Title: Homo sapiens GET3 ATPase GET3 (entries 1 to 245 of 982)

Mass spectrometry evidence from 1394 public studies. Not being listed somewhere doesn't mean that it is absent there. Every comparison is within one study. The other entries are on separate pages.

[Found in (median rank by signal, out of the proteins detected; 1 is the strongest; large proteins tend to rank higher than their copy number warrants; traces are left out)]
bile duct — rank 140 of 4600 (1 study)
1321N1 cells — rank 230 of 11000 (1 study)
NCI-H660 cells — rank 340 of 9500 (1 study)
cultured adipocytes — rank 310 of 6000 (1 study)
MNT-1 cells — rank 340 of 5800 (2 studies, 280 to 400)
MEG-01 cells — rank 400 of 7300 (2 studies, 380 to 410)
H1299 cells — rank 400 of 7300 (3 studies, 330 to 490)
COR-L24 cells — rank 470 of 8500 (1 study)
lymphoma cell lines — rank 490 of 9100 (1 study)
C-28/I2 cells — rank 340 of 3800 (1 study)
OV81.2 cells — rank 480 of 7200 (1 study)
gingival fibroblasts (Homo sapiens with Human alphaherpesvirus 1) — rank 410 of 5200 (1 study)
temporal cortex — rank 400 of 4800 (2 studies, 380 to 430)
HMy2.C1R cells — rank 520 of 7700 (1 study)
PNT1A cells — rank 440 of 5300 (1 study)
hESC-derived organoids — rank 510 of 7200 (1 study)
cancer-associated fibroblasts — rank 500 of 6700 (2 studies, 400 to 590)
OVSAHO cells — rank 430 of 5000 (1 study)
oral squamous cell carcinoma — rank 410 of 4600 (1 study)
Purkinje cells — rank 360 of 3400 (1 study)
PC-3 cells — rank 500 of 6400 (9 studies, middle half 380 to 550)
cortical plate — rank 330 of 2600 (1 study)
A375R cells — rank 490 of 5600 (1 study)
LGG275 astrocytoma cells — rank 480 of 5300 (1 study)
patient-derived glioblastoma cells — rank 430 of 4100 (1 study)
lung microvascular endothelial cells — rank 460 of 4600 (1 study)
cardiac endothelial cells — rank 640 of 8400 (1 study)
patient-derived tumoroids — rank 570 of 6600 (1 study)
medulloblastoma tumor — rank 640 of 8300 (1 study)
H441 cells — rank 630 of 7700 (2 studies, 540 to 730)
medulloblastoma — rank 650 of 7700 (2 studies, 620 to 690)
KYSE-270 cells — rank 680 of 8300 (1 study)
iPSC-derived astrocytes — rank 630 of 6800 (4 studies, 310 to 1100)
BxPC-3 cells — rank 450 of 3300 (3 studies, 440 to 1200)
KM12SM cells — rank 640 of 6700 (1 study)
lung endothelial cells — rank 720 of 8500 (1 study)
substantia nigra — rank 550 of 4800 (3 studies, 370 to 600)
brain endothelial cells — rank 740 of 8500 (1 study)
OVCAR-3 cells — rank 740 of 8700 (2 studies, 600 to 880)
SK-N-BE(2) cells — rank 650 of 6600 (2 studies, 620 to 670)
liver endothelial cells — rank 740 of 8400 (1 study)
stem cell-derived islets — rank 550 of 4700 (1 study)
dentate gyrus — rank 560 of 4900 (1 study)
kidney endothelial cells — rank 740 of 8500 (1 study)
reticulocytes — rank 280 of 1200 (1 study)
CaOV3 cells — rank 580 of 5000 (1 study)
hippocampal graft (Homo sapiens with Mus musculus) — rank 710 of 7600 (1 study)
adrenal gland — rank 660 of 6300 (3 studies, 560 to 1100)
BT40 cells — rank 570 of 4600 (1 study)
glioma stem cells — rank 700 of 7000 (3 studies, 320 to 740)
stem cell-derived cardiomyocyte aggregates — rank 520 of 4000 (1 study)
SW1463 cells — rank 780 of 8600 (1 study)
2-cell embryo — rank 660 of 6100 (1 study)
iPSC-derived midbrain progenitor cells — rank 700 of 6700 (1 study)
KM12C cells — rank 700 of 6800 (1 study)
Panc 10.05 cells — rank 640 of 5500 (1 study)
MFM223 and MDA-MB-231 cells — rank 720 of 6900 (1 study)
Flp-In 293 cells — rank 760 of 7700 (1 study)
MKL-1 cells (Homo sapiens with Merkel cell polyomavirus) — rank 550 of 3900 (1 study)
OECM-1 cells — rank 720 of 6700 (1 study)
SK-N-BE(2) cells (Homo sapiens with Human alphaherpesvirus 3) — rank 660 of 5600 (1 study)
leukemic stem/progenitor cells — rank 790 of 7800 (1 study)
skin organoid epidermis — rank 760 of 7100 (1 study)
epidermis of skin equivalent — rank 550 of 3700 (1 study)
DU145 cells — rank 720 of 6200 (2 studies, 580 to 860)
brain — rank 630 of 4700 (5 studies, 340 to 940)
SH-SY5Y cells — rank 790 of 7100 (15 studies, middle half 620 to 1400)
pluripotent stem cells — rank 700 of 5600 (1 study)
iPSC-derived endothelial cells — rank 780 of 6700 (1 study)
Merkel cell carcinoma xenograft tumor (Homo sapiens with Mus musculus) — rank 980 of 11000 (1 study)
NB1 cells — rank 870 of 8300 (2 studies, 650 to 1100)
SK-MEL-2 cells — rank 780 of 6600 (1 study)
ventricular zone — rank 490 of 2600 (1 study)
OV231 cells — rank 820 of 7200 (1 study)
BT-474 cells — rank 740 of 5800 (4 studies, 610 to 1100)
pancreatic stellate cells — rank 630 of 4200 (1 study)
macrophages — rank 590 of 3600 (2 studies, 320 to 850)
AC16 cells — rank 780 of 6500 (2 studies, 580 to 980)
red blood cells — rank 270 of 760 (5 studies, 200 to 310)
infected red blood cells (Plasmodium falciparum with Homo sapiens) — rank 430 of 1900 (1 study)
differentiated neural progenitor cells — rank 760 of 5900 (1 study)
SeAx cells — rank 580 of 3500 (1 study)
differentiated neurons — rank 560 of 3200 (1 study)
vertebra bone marrow — rank 740 of 5400 (1 study)
EGI-1 cells — rank 770 of 5800 (1 study)
organotypic epidermis — rank 830 of 6700 (1 study)
OPM-2 cells — rank 910 of 8100 (1 study)
MOLM-13 cells — rank 700 of 4800 (4 studies, 670 to 1300)
lung adenocarcinoma cells — rank 860 of 7100 (2 studies, 680 to 1000)
T47D cells — rank 660 of 4300 (8 studies, middle half 560 to 810)
mobilized peripheral blood CD34+ cells — rank 930 of 8300 (1 study)
colon cancer cells — rank 800 of 6100 (1 study)
placenta barrier model — rank 860 of 7000 (1 study)
HUVEC — rank 820 of 6300 (6 studies, 580 to 1400)
SK-N-BE(2)-C cells — rank 710 of 4700 (1 study)
exocrine pancreas — rank 780 of 5800 (2 studies, 640 to 920)
HEK293 Flp-In cells — rank 950 of 8400 (1 study)
cholangiocytes — rank 890 of 7500 (1 study)
NCI-H1975 cells — rank 770 of 5500 (2 studies, 660 to 870)
iPSC-derived cortical neurons — rank 770 of 5500 (2 studies, 740 to 790)
blood outgrowth endothelial cells — rank 950 of 8300 (1 study)
MDA-MB-231-LM2 cells — rank 780 of 5600 (1 study)
CHLA-266 cells — rank 550 of 2700 (1 study)
sensorimotor cortex — rank 600 of 3200 (1 study)
middle temporal gyrus — rank 600 of 3200 (1 study)
NT2 cells — rank 820 of 6100 (2 studies, 680 to 970)
U-87 MG cells — rank 760 of 5200 (4 studies, 360 to 1600)
kidney tubulointerstitium — rank 870 of 6800 (1 study)
TT cells — rank 960 of 8100 (1 study)
BEAS-2B cells — rank 760 of 5100 (2 studies, 520 to 1000)
NCI-H23 cells — rank 780 of 5400 (2 studies, 270 to 1300)
OMM2.5 cells — rank 620 of 3400 (1 study)
QBI-293 cells — rank 890 of 7000 (1 study)
germinal vesicle oocytes — rank 830 of 6000 (1 study)
LS180 cells — rank 1100 of 11000 (1 study)
microglia — rank 920 of 7200 (1 study)
BJ-5ta cells — rank 860 of 6400 (1 study)
CHP-212 cells — rank 470 of 1900 (1 study)
skull — rank 710 of 4200 (2 studies, 650 to 760)
lentoid bodies — rank 1000 of 8700 (1 study)
liver metastasis — rank 910 of 7000 (1 study)
cultured cancer cells — rank 1000 of 8300 (1 study)
OCI-AML5 cells — rank 840 of 5900 (1 study)
glioblastoma tumor — rank 610 of 3100 (1 study)
diffuse intrinsic pontine glioma cells — rank 570 of 2600 (1 study)
IMR-90 cells — rank 970 of 7500 (1 study)
LP-1 cells — rank 1000 of 8100 (1 study)
skin tumor — rank 900 of 6500 (1 study)
MCF-7 cells — rank 730 of 4200 (35 studies, middle half 540 to 1100)
IGROV1 cells — rank 810 of 5200 (1 study)
WaGa cells (Homo sapiens with Merkel cell polyomavirus) — rank 730 of 4200 (1 study)
U251 cells — rank 830 of 5400 (3 studies, 830 to 2200)
EA.hy926 cells — rank 1000 of 7900 (2 studies, 620 to 1400)
rectal cancer — rank 720 of 4000 (1 study)
HCC1937 cells — rank 730 of 4100 (1 study)
vertebra — rank 870 of 5700 (1 study)
low-grade serous ovarian carcinoma cell lines — rank 850 of 5500 (1 study)
NT2-D1 cells — rank 810 of 4800 (1 study)
QH cells — rank 700 of 3500 (1 study)
temporal artery — rank 760 of 4200 (1 study)
cerebral organoids — rank 860 of 5400 (9 studies, middle half 640 to 1000)
A431 cells — rank 920 of 6200 (4 studies, 640 to 1100)
triple-negative breast cancer cells — rank 560 of 2300 (1 study)
low-grade serous ovarian cancer cells — rank 690 of 3400 (1 study)
PSN1 cells — rank 1100 of 8900 (1 study)
SK-MEL-28 cells — rank 990 of 7000 (2 studies, 640 to 1300)
MDA-MB-436 cells — rank 480 of 1600 (1 study)
platelets — rank 680 of 3300 (6 studies, 430 to 1400)
MV4-11 cells — rank 950 of 6300 (6 studies, 360 to 1300)
HD-MB03 cells — rank 790 of 4300 (2 studies, 540 to 1000)
frontal cortex — rank 720 of 3700 (5 studies, 220 to 1100)
mature monocyte-derived dendritic cells (Homo sapiens with human herpesvirus 1) — rank 740 of 3800 (1 study)
gingival crevicular fluid (Homo sapiens with microbial community) — rank 600 of 2500 (1 study)
mature monocyte-derived dendritic cells (Homo sapiens with human herpesvirus 2) — rank 740 of 3800 (1 study)
dermal fibroblasts — rank 880 of 5300 (10 studies, middle half 780 to 1200)
induced pluripotent stem cells — rank 1000 of 7000 (20 studies, middle half 740 to 1200)
trigeminal ganglion — rank 580 of 2300 (1 study)
aortic endothelial cells — rank 950 of 6100 (2 studies, 650 to 1300)
MM.1S cells — rank 910 of 5600 (8 studies, middle half 620 to 1200)
mature monocyte-derived dendritic cells — rank 750 of 3800 (1 study)
HL-60 cells — rank 830 of 4600 (6 studies, 560 to 1900)
HAP1 cells — rank 1000 of 7000 (11 studies, middle half 850 to 1200)
GAMG cells — rank 1000 of 7000 (2 studies, 880 to 1200)
interventricular septum — rank 910 of 5400 (1 study)
neural progenitor cells — rank 1000 of 6500 (4 studies, 870 to 1400)
SUM159PT cells — rank 920 of 5600 (6 studies, 520 to 2100)
circulating osteoprogenitor cells — rank 660 of 2900 (1 study)
colon goblet cells — rank 1000 of 6800 (1 study)
iPSC-derived midbrain dopaminergic neurons — rank 1000 of 6800 (2 studies, 980 to 1100)
BT12 cells — rank 610 of 2400 (1 study)
endometrium — rank 790 of 4000 (1 study)
intestinal epithelial cell monolayers — rank 930 of 5500 (1 study)
A2780 cells — rank 990 of 6100 (4 studies, 930 to 1500)
HMEC-1 cells — rank 730 of 3300 (1 study)
monocyte-derived macrophages — rank 830 of 4300 (9 studies, middle half 710 to 1000)
melanoma — rank 1100 of 7300 (3 studies, 630 to 1600)
blood — rank 390 of 950 (3 studies, 370 to 410)
MIA PaCa-2 cells — rank 920 of 5200 (12 studies, middle half 650 to 1100)
SKOV3-IP1 cells — rank 1000 of 6300 (1 study)
endothelial colony forming cells — rank 1200 of 8300 (1 study)
sperm — rank 860 of 4500 (6 studies, 690 to 1800)
cerebral cortex — rank 950 of 5500 (5 studies, 570 to 1900)
iPSC-derived dopaminergic neurons — rank 1200 of 8800 (1 study)
esophagus — rank 880 of 4600 (4 studies, 61 to 1500)
A375 cells — rank 970 of 5600 (16 studies, middle half 780 to 1000)
premotor cortex — rank 780 of 3700 (1 study)
Jurkat cells — rank 1000 of 6200 (17 studies, middle half 770 to 1200)
SK-N-SH cells (Homo sapiens with Japanese encephalitis virus) — rank 730 of 3200 (1 study)
SK-N-SH cells — rank 750 of 3300 (1 study)
thyroid gland — rank 820 of 4000 (3 studies, 790 to 950)
amygdala — rank 540 of 1700 (1 study)
PC-3 and PC-3M cells — rank 670 of 2600 (1 study)
HFF-1 cells (Homo sapiens with Human betaherpesvirus 5) — rank 930 of 5100 (1 study)
NCI-H2030 cells — rank 980 of 5600 (2 studies, 900 to 1100)
SK-MEL-239 cells — rank 890 of 4700 (1 study)
iPSC-derived cardiomyocytes — rank 890 of 4600 (8 studies, middle half 750 to 1300)
BE(2)-C cells — rank 970 of 5400 (2 studies, 710 to 1200)
iPSC-derived cardiomyocyte differentiation culture — rank 860 of 4400 (1 study)
T-REx-293 cells — rank 1100 of 7100 (2 studies, 790 to 1400)
neural stem cells — rank 1200 of 8400 (2 studies, 910 to 1500)
epidermal keratinocytes — rank 670 of 2600 (2 studies, 490 to 840)
trophectoderm-like cells — rank 1200 of 8600 (1 study)
ME-1 cells — rank 1000 of 5800 (1 study)
endometrial organoids — rank 430 of 1100 (1 study)
A673 cells — rank 1000 of 5900 (2 studies, 780 to 1300)
LPS141 cells — rank 1100 of 6600 (1 study)
MelJuSo cells — rank 940 of 5000 (2 studies, 860 to 1000)
bone marrow mesenchymal stromal cells — rank 930 of 4800 (2 studies, 780 to 1100)
SW1990 cells — rank 1100 of 7000 (1 study)
NLF cells — rank 800 of 3600 (1 study)
Ishikawa cells — rank 980 of 5400 (2 studies, 480 to 1500)
neuroblastoma cells — rank 700 of 2700 (2 studies, 640 to 750)
RPMI-8226 cells — rank 940 of 4900 (3 studies, 680 to 1700)
limbal epithelial stem cells — rank 870 of 4100 (1 study)
22Rv1 cells — rank 970 of 5100 (8 studies, middle half 610 to 1300)
HFF-1 cells — rank 930 of 4700 (4 studies, 660 to 1200)
bronchoalveolar lavage fluid — rank 920 of 4600 (1 study)
pelvis — rank 1000 of 5400 (1 study)
occipital artery — rank 880 of 4200 (1 study)
monocyte-derived mature dendritic cells (Homo sapiens with Human alphaherpesvirus 2) — rank 850 of 3900 (1 study)
UMRC-2 cells — rank 670 of 2400 (1 study)
induced hepatocytes — rank 1000 of 5900 (1 study)
H4 neuroglioma cells — rank 800 of 3500 (1 study)
glioblastoma cells — rank 800 of 3400 (6 studies, 450 to 1500)
EOL-1 cells — rank 1100 of 5900 (1 study)
left ventricle — rank 970 of 5000 (5 studies, 450 to 1400)
iPSC-derived myoblasts — rank 1000 of 5700 (1 study)
KURAMOCHI cells — rank 980 of 5100 (1 study)
pancreatic cancer cells — rank 1100 of 6300 (3 studies, 740 to 1500)
CD4+ T cells — rank 1200 of 7700 (3 studies, 750 to 1400)
HFFF-TERT fibroblasts — rank 1100 of 6900 (2 studies, 1100 to 1200)
iPSC-derived neuronal cells — rank 1200 of 7600 (1 study)
coronary artery endothelial cells — rank 860 of 3900 (4 studies, 410 to 1300)
enteroids — rank 1100 of 6300 (1 study)
SK-N-SH cells (Homo sapiens with West Nile virus) — rank 780 of 3200 (1 study)
RKO cells — rank 1000 of 5200 (9 studies, middle half 870 to 1200)
telencephalic organoids — rank 1100 of 5900 (1 study)
RD cells — rank 1200 of 7700 (2 studies, 480 to 2000)
pluripotent stem cell-derived neurons — rank 880 of 4100 (1 study)
adipocytes — rank 850 of 3700 (2 studies, 630 to 1100)
olfactory mucosa — rank 800 of 3300 (1 study)
esophageal epithelium — rank 700 of 2500 (1 study)
fibroblasts (Homo sapiens with human cytomegalovirus) — rank 1100 of 6600 (1 study)
AMO-1 cells — rank 1000 of 5300 (1 study)
T-ALL cells — rank 1200 of 7500 (1 study)